Cadherin-11 immunoprecipitates from wild-type versus Cdh11 knockout mouse brain

Cadherin-11 (CDH11) is a type II classical cadherin, a calcium-dependent adhesion protein that is enriched at synapses of glutamatergic neurons in the anterior cingulate cortex and is a risk gene for autism spectrum disorder. Proteins were pulled down with an anti-CDH11 antibody from the brains of wild-type mice and of Cdh11 knockout littermates. The knockout pull-down lacks the bait and serves as the background control, so proteins enriched in the wild-type precipitate are candidate CDH11 partners.

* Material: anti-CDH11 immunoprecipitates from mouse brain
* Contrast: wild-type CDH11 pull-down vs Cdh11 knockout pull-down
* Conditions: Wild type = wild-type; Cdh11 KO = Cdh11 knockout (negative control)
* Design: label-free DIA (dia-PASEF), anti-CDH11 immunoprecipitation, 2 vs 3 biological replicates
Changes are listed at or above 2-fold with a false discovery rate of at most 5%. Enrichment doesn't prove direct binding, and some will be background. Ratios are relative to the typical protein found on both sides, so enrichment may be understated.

Of 3174 proteins compared, 1 was enriched.

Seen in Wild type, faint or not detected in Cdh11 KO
Cadherin-11 (Cdh11): 2/2 replicates.

Cadherin-11 was detected in the wild-type precipitates and not detected in any knockout precipitate, which confirms that the antibody captures its target. No co-precipitating protein stood out above the knockout background, so this pull-down gives little direct evidence for specific CDH11 binding partners.